ASPA Aspartoacylase in Macaca fascicularis

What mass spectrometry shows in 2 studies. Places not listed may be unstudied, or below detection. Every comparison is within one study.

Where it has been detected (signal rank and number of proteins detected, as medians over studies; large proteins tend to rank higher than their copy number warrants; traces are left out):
- spinal cord — rank 500 of 5200 (1 study)
- cerebral cortex — rank 500 of 5300 (1 study)

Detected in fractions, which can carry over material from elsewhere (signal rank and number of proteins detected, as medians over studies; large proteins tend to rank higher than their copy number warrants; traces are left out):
- cerebral cortex, synaptosomes — rank 2300 of 7900 (1 study)